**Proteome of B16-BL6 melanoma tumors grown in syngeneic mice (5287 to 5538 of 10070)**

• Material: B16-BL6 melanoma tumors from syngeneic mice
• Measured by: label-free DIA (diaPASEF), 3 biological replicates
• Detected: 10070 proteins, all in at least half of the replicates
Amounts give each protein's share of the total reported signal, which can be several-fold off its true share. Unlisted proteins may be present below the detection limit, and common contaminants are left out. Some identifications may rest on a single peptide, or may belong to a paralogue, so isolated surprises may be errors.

rank	gene	description	share (ppm)	found in
5287	Scd1	Acyl-CoA desaturase 1	12	3/3
5288	Get1	Guided entry of tail-anchored proteins factor 1	12	3/3
5289	Arhgap35	Rho GTPase-activating protein 35	12	3/3
5290	Extl3	Exostosin-like 3	12	3/3
5291	Uchl1	Ubiquitin carboxyl-terminal hydrolase isozyme L1	12	3/3
5292	Mospd1	Motile sperm domain-containing protein 1	12	3/3
5293	Znf598	E3 ubiquitin-protein ligase ZNF598	12	3/3
5294	Lyz2	Lysozyme C-2	12	3/3
5295	Cmbl	Carboxymethylenebutenolidase homolog	12	3/3
5296	Dbr1	Lariat debranching enzyme	12	3/3
5297	Ptprb	Receptor-type tyrosine-protein phosphatase beta	12	3/3
5298	Tmem268	Transmembrane protein 268	12	3/3
5299	Slit2	Slit homolog 2 protein	12	3/3
5300	Tasor	Protein TASOR	12	3/3
5301	Rogdi	Protein rogdi homolog	12	3/3
5302	Bcl7a	B-cell CLL/lymphoma 7 protein family member A	12	3/3
5303	Srgap1	SLIT-ROBO Rho GTPase-activating protein 1	12	3/3
5304	Kti12	Protein KTI12 homolog	12	3/3
5305	Nqo1	NAD(P)H dehydrogenase [quinone] 1	12	3/3
5306	Polr3e	DNA-directed RNA polymerase III subunit RPC5	12	3/3
5307	Nkap	NF-kappa-B-activating protein	12	3/3
5308	Ctdspl2	CTD small phosphatase-like protein 2	12	3/3
5309	Patl1	Protein PAT1 homolog 1	12	3/3
5310	Pla2r1	Secretory phospholipase A2 receptor	12	3/3
5311	Taf5	Transcription initiation factor TFIID subunit 5	12	3/3
5312	Nod2	Nucleotide-binding oligomerization domain-containing protein 2	12	3/3
5313	Ddx31	ATP-dependent DNA helicase DDX31	12	3/3
5314	Akirin1	Akirin-1	12	3/3
5315	Krt8	Keratin, type II cytoskeletal 8	12	3/3
5316	Tut4	Terminal uridylyltransferase 4	12	3/3
5317	Kdelr3	ER lumen protein-retaining receptor 3	12	3/3
5318	Rnpc3	RNA-binding region-containing protein 3	12	3/3
5319	Ptpn12	Tyrosine-protein phosphatase non-receptor type 12	12	3/3
5320	Rbm33	RNA-binding protein 33	12	3/3
5321	Utp23	rRNA-processing protein UTP23 homolog	12	3/3
5322	Rint1	RAD50-interacting protein 1	12	3/3
5323	P01644	Ig kappa chain V-V region HP R16.7	12	3/3
5324	Dapk3	Death-associated protein kinase 3	12	3/3
5325	Fam20a	Pseudokinase FAM20A	12	2/3
5326	Atp9a	Probable phospholipid-transporting ATPase IIA	12	3/3
5327	Aox3	Aldehyde oxidase 3	12	3/3
5328	Lpar5	Lysophosphatidic acid receptor 5	12	3/3
5329	Nsun4	5-cytosine rRNA methyltransferase NSUN4	12	3/3
5330	B4gat1	Beta-1,4-glucuronyltransferase 1	12	3/3
5331	Dpp8	Dipeptidyl peptidase 8	12	3/3
5332	Cd163	Scavenger receptor cysteine-rich type 1 protein M130	12	3/3
5333	Morf4l1	Mortality factor 4-like protein 1	12	3/3
5334	Tkfc	Triokinase/FMN cyclase	12	3/3
5335	Atp5mc2	ATP synthase F(0) complex subunit C2, mitochondrial	12	3/3
5336	Orc5	Origin recognition complex subunit 5	12	3/3
5337	Slc7a6os	Probable RNA polymerase II nuclear localization protein SLC7A6OS	12	3/3
5338	Elmo1	Engulfment and cell motility protein 1	12	3/3
5339	Nlrx1	NLR family member X1	12	3/3
5340	Ndfip1	NEDD4 family-interacting protein 1	12	3/3
5341	Adss1	Adenylosuccinate synthetase isozyme 1	12	3/3
5342	Golga3	Golgin subfamily A member 3	12	3/3
5343	Gprc5b	G-protein coupled receptor family C group 5 member B	12	3/3
5344	Golga4	Golgin subfamily A member 4	12	3/3
5345	Entpd5	Ectonucleoside triphosphate diphosphohydrolase 5	12	3/3
5346	Orc3	Origin recognition complex subunit 3	12	3/3
5347	Pard3	Partitioning defective 3 homolog	12	3/3
5348	Senp1	Sentrin-specific protease 1	12	3/3
5349	Rhoj	Rho-related GTP-binding protein RhoJ	12	3/3
5350	Nedd9	Enhancer of filamentation 1	12	2/3
5351	Arvcf	Splicing regulator ARVCF	12	3/3
5352	Csrp2	Cysteine and glycine-rich protein 2	12	3/3
5353	Camk2a	Calcium/calmodulin-dependent protein kinase type II subunit alpha	12	3/3
5354	Paqr6	Membrane progestin receptor delta	12	3/3
5355	Urgcp	Up-regulator of cell proliferation	12	3/3
5356	Ephb2	Ephrin type-B receptor 2	12	3/3
5357	Golga1	Golgin subfamily A member 1	12	3/3
5358	Atf7ip	Activating transcription factor 7-interacting protein 1	12	3/3
5359	Tor2a	Torsin-2A	12	3/3
5360	Dnajc14	DnaJ homolog subfamily C member 14	12	3/3
5361	Polr1e	DNA-directed RNA polymerase I subunit RPA49	12	3/3
5362	Pomk	Protein O-mannose kinase	12	3/3
5363	Mitd1	MIT domain-containing protein 1	12	3/3
5364	Phykpl	5-phosphohydroxy-L-lysine phospho-lyase	12	3/3
5365	Pabir1	P2R1A-PPP2R2A-interacting phosphatase regulator 1	12	3/3
5366	Bcar1	Breast cancer anti-estrogen resistance protein 1	12	3/3
5367	Adgrg1	Adhesion G-protein coupled receptor G1	12	3/3
5368	Specc1l	Cytospin-A	12	3/3
5369	Spata9	Spermatogenesis-associated protein 9	12	2/3
5370	Slc7a6	Y+L amino acid transporter 2	12	3/3
5371	Kdm5a	Lysine-specific demethylase 5A	12	3/3
5372	Dlgap5	Disks large-associated protein 5	12	3/3
5373	Cers6	Ceramide synthase 6	12	3/3
5374	Otub2	Ubiquitin thioesterase OTUB2	12	3/3
5375	Ccdc77	Coiled-coil domain-containing protein 77	12	3/3
5376	Baz1a	Bromodomain adjacent to zinc finger domain protein 1A	12	3/3
5377	Rbmx	RNA-binding motif protein, X chromosome	12	3/3
5378	Ptcd2	Pentatricopeptide repeat-containing protein 2, mitochondrial	12	3/3
5379	Chmp7	Charged multivesicular body protein 7	12	3/3
5380	Ifih1	Interferon-induced helicase C domain-containing protein 1	12	3/3
5381	Bbln	Bublin coiled-coil protein	12	3/3
5382	Ccdc9	Coiled-coil domain-containing protein 9	12	3/3
5383	Cyria	CYFIP-related Rac1 interactor A	12	3/3
5384	Cgnl1	Cingulin-like protein 1	12	3/3
5385	Eipr1	EARP and GARP complex-interacting protein 1	12	3/3
5386	Tbc1d1	TBC1 domain family member 1	12	3/3
5387	Ifi204	Interferon-activable protein 204	12	3/3
5388	H1-6	Histone H1t	12	3/3
5389	Xpo6	Exportin-6	12	3/3
5390	Islr	Immunoglobulin superfamily containing leucine-rich repeat protein	12	3/3
5391	Kat8	Histone acetyltransferase KAT8	12	3/3
5392	Tatdn1	Deoxyribonuclease TATDN1	12	3/3
5393	St6gal1	Beta-galactoside alpha-2,6-sialyltransferase 1	12	3/3
5394	Znf687	Zinc finger protein 687	12	3/3
5395	Prkar2a	cAMP-dependent protein kinase type II-alpha regulatory subunit	12	3/3
5396	CEFIP	Cardiac-enriched FHL2-interacting protein	12	3/3
5397	Mfsd6	Major facilitator superfamily domain-containing protein 6	12	3/3
5398	Cfap36	Cilia- and flagella-associated protein 36	12	3/3
5399	Cdc42ep1	Cdc42 effector protein 1	12	3/3
5400	Palm3	Paralemmin-3	12	3/3
5401	Oma1	Metalloendopeptidase OMA1, mitochondrial	12	3/3
5402	Q9CYI0	Protein Njmu-R1	12	3/3
5403	Brd3	Bromodomain-containing protein 3	12	3/3
5404	Arl2bp	ADP-ribosylation factor-like protein 2-binding protein	12	3/3
5405	Tdp1	Tyrosyl-DNA phosphodiesterase 1	12	3/3
5406	Sft2d3	Vesicle transport protein SFT2C	12	3/3
5407	Ephb4	Ephrin type-B receptor 4	12	3/3
5408	Tmem230	Transmembrane protein 230	12	3/3
5409	Inpp1	Inositol polyphosphate 1-phosphatase	12	3/3
5410	Pigx	GPI alpha-1,4-mannosyltransferase I, stabilizing subunit	12	3/3
5411	Arl10	ADP-ribosylation factor-like protein 10	12	3/3
5412	Tom1l1	TOM1-like protein 1	12	3/3
5413	Vegfa	Vascular endothelial growth factor A, long form	12	3/3
5414	Mlh1	DNA mismatch repair protein Mlh1	12	3/3
5415	Unc119	Protein unc-119 homolog A	12	3/3
5416	Ankrd13a	Ankyrin repeat domain-containing protein 13A	12	3/3
5417	Psmb9	Proteasome subunit beta type-9	12	3/3
5418	Pcdhb14	Protocadherin beta-14	12	3/3
5419	Tmem138	Transmembrane protein 138	12	3/3
5420	Lhfpl2	LHFPL tetraspan subfamily member 2 protein	12	3/3
5421	Ube2f	NEDD8-conjugating enzyme UBE2F	12	3/3
5422	Syne3	Nesprin-3	12	3/3
5423	Clk3	Dual specificity protein kinase CLK3	12	3/3
5424	Spin1	Spindlin-1	12	3/3
5425	Nck2	Cytoplasmic protein NCK2	12	3/3
5426	Kifap3	Kinesin-associated protein 3	12	3/3
5427	Arfgap3	ADP-ribosylation factor GTPase-activating protein 3	12	3/3
5428	Polr3c	DNA-directed RNA polymerase III subunit RPC3	12	3/3
5429	P01746	Ig heavy chain V region 93G7	12	3/3
5430	Wdr55	WD repeat-containing protein 55	12	3/3
5431	Isg20l2	Interferon-stimulated 20 kDa exonuclease-like 2	12	3/3
5432	Plpp6	Polyisoprenoid diphosphate/phosphate phosphohydrolase PLPP6	12	3/3
5433	Mark2	Serine/threonine-protein kinase MARK2	12	3/3
5434	Ece1	Endothelin-converting enzyme 1	12	3/3
5435	Pex11g	Peroxisomal membrane protein 11C	11	3/3
5436	Lrrc7	Leucine-rich repeat-containing protein 7	11	3/3
5437	Atp13a2	Polyamine-transporting ATPase 13A2	11	3/3
5438	Cplane2	Ciliogenesis and planar polarity effector 2	11	3/3
5439	Mad2l1bp	MAD2L1-binding protein	11	3/3
5440	Nat2	Arylamine N-acetyltransferase 2	11	3/3
5441	Tbce	Tubulin-specific chaperone E	11	3/3
5442	Cit	Citron Rho-interacting kinase	11	3/3
5443	Dmac1	Distal membrane-arm assembly complex protein 1	11	3/3
5444	Zer1	Protein zer-1 homolog	11	3/3
5445	Rlig1	RNA ligase 1	11	3/3
5446	Rin3	Ras and Rab interactor 3	11	3/3
5447	Pdzd7	PDZ domain-containing protein 7	11	3/3
5448	Igf2bp3	Insulin-like growth factor 2 mRNA-binding protein 3	11	3/3
5449	Gsta2	Glutathione S-transferase A2	11	3/3
5450	Lrmda	Leucine-rich melanocyte differentiation-associated protein	11	2/3
5451	Sgf29	SAGA-associated factor 29	11	3/3
5452	Saa4	Serum amyloid A-4 protein	11	3/3
5453	Cog1	Conserved oligomeric Golgi complex subunit 1	11	3/3
5454	Cog8	Conserved oligomeric Golgi complex subunit 8	11	3/3
5455	L1cam	Neural cell adhesion molecule L1	11	3/3
5456	Haus1	HAUS augmin-like complex subunit 1	11	3/3
5457	Plcd1	1-phosphatidylinositol 4,5-bisphosphate phosphodiesterase delta-1	11	3/3
5458	Efhd1	EF-hand domain-containing protein D1	11	3/3
5459	Ano8	Anoctamin-8	11	3/3
5460	Zyg11b	Protein zyg-11 homolog B	11	3/3
5461	Tmem179b	Transmembrane protein 179B	11	3/3
5462	Bloc1s4	Biogenesis of lysosome-related organelles complex 1 subunit 4	11	3/3
5463	Hebp1	Heme-binding protein 1	11	3/3
5464	Otud6a	OTU domain-containing protein 6A	11	3/3
5465	Slc39a14	Metal cation symporter ZIP14	11	3/3
5466	Znf507	Zinc finger protein 507	11	3/3
5467	Hdac3	Histone deacetylase 3	11	3/3
5468	Qtrt2	Queuine tRNA-ribosyltransferase accessory subunit 2	11	3/3
5469	Sar1a	Small COPII coat GTPase SAR1A	11	3/3
5470	Agap1	Arf-GAP with GTPase, ANK repeat and PH domain-containing protein 1	11	3/3
5471	Mgme1	Mitochondrial genome maintenance exonuclease 1	11	3/3
5472	Eef1akmt4-Ece2	EEF1AKMT4-ECE2 readthrough transcript protein	11	3/3
5473	Clcn4	H(+)/Cl(-) exchange transporter 4	11	3/3
5474	Ankzf1	tRNA endonuclease ANKZF1	11	3/3
5475	Cth	Cystathionine gamma-lyase	11	3/3
5476	Nherf2	Na(+)/H(+) exchange regulatory cofactor NHE-RF2	11	3/3
5477	Clcn5	H(+)/Cl(-) exchange transporter 5	11	3/3
5478	Eif4e3	Eukaryotic translation initiation factor 4E type 3	11	3/3
5479	Lrrc41	Leucine-rich repeat-containing protein 41	11	3/3
5480	Abca4	Retinal-specific phospholipid-transporting ATPase ABCA4	11	3/3
5481	Tpx2	Targeting protein for Xklp2	11	3/3
5482	Tgfbr2	TGF-beta receptor type-2	11	3/3
5483	Dennd2a	DENN domain-containing protein 2A	11	3/3
5484	Znf830	Zinc finger protein 830	11	3/3
5485	Rbm15b	Putative RNA-binding protein 15B	11	3/3
5486	Rasal3	RAS protein activator like-3	11	3/3
5487	Osbpl5	Oxysterol-binding protein-related protein 5	11	3/3
5488	Tomm40l	Mitochondrial import receptor subunit TOM40B	11	3/3
5489	Sipa1l2	Signal-induced proliferation-associated 1-like protein 2	11	3/3
5490	Q8C5K5	Uncharacterized protein CXorf38 homolog	11	3/3
5491	Zdhhc2	Palmitoyltransferase ZDHHC2	11	3/3
5492	Tcof1	Treacle protein	11	3/3
5493	Fgf1	Fibroblast growth factor 1	11	3/3
5494	Tppp	Tubulin polymerization-promoting protein	11	3/3
5495	Gins2	DNA replication complex GINS protein PSF2	11	3/3
5496	Alg13	UDP-N-acetylglucosamine transferase subunit ALG13	11	3/3
5497	Pyroxd2	Pyridine nucleotide-disulfide oxidoreductase domain-containing protein 2	11	3/3
5498	Tbc1d10b	TBC1 domain family member 10B	11	3/3
5499	Trpv4	Transient receptor potential cation channel subfamily V member 4	11	3/3
5500	Acvr1	Activin receptor type-1	11	3/3
5501	Eef1akmt2	EEF1A lysine methyltransferase 2	11	3/3
5502	Men1	Menin	11	3/3
5503	Ccdc69	Coiled-coil domain-containing protein 69	11	3/3
5504	Asrgl1	Isoaspartyl peptidase/L-asparaginase	11	3/3
5505	B9d1	B9 domain-containing protein 1	11	3/3
5506	Slc10a7	Sodium/bile acid cotransporter 7	11	3/3
5507	Pip5k1c	Phosphatidylinositol 4-phosphate 5-kinase type-1 gamma	11	3/3
5508	Abcd4	Lysosomal cobalamin transporter ABCD4	11	3/3
5509	Akap9	A-kinase anchor protein 9	11	3/3
5510	Kdm4a	Lysine-specific demethylase 4A	11	3/3
5511	Nelfe	Negative elongation factor E	11	3/3
5512	Mthfs	5-formyltetrahydrofolate cyclo-ligase	11	3/3
5513	Lama3	Laminin subunit alpha-3	11	3/3
5514	Pank3	Pantothenate kinase 3	11	3/3
5515	Tle1	Transducin-like enhancer protein 1	11	3/3
5516	Tsen2	tRNA-splicing endonuclease subunit Sen2	11	3/3
5517	Spen	Msx2-interacting protein	11	3/3
5518	Acbd6	Acyl-CoA-binding domain-containing protein 6	11	3/3
5519	Psen2	Presenilin-2	11	3/3
5520	Edem1	ER degradation-enhancing alpha-mannosidase-like protein 1	11	3/3
5521	Ccnb1	G2/mitotic-specific cyclin-B1	11	3/3
5522	Thbs3	Thrombospondin-3	11	3/3
5523	Orc4	Origin recognition complex subunit 4	11	3/3
5524	Slc26a11	Sodium-independent sulfate anion transporter	11	3/3
5525	Tpcn2	Two pore channel protein 2	11	3/3
5526	Ythdc2	3'-5' RNA helicase YTHDC2	11	3/3
5527	Arl5a	ADP-ribosylation factor-like protein 5A	11	3/3
5528	Fktn	Ribitol-5-phosphate transferase FKTN	11	3/3
5529	Atg16l1	Autophagy-related protein 16-1	11	3/3
5530	Taf12	Transcription initiation factor TFIID subunit 12	11	3/3
5531	Uqcr11	Cytochrome b-c1 complex subunit 10	11	3/3
5532	Setx	Probable helicase senataxin	11	3/3
5533	Nepro	Nucleolus and neural progenitor protein	11	3/3
5534	Mcts2	Malignant T-cell-amplified sequence 2	11	3/3
5535	Smg9	Nonsense-mediated mRNA decay factor SMG9	11	3/3
5536	Usp25	Ubiquitin carboxyl-terminal hydrolase 25	11	3/3
5537	Pphln1	Periphilin-1	11	3/3
5538	Tmc8	Transmembrane channel-like protein 8	11	3/3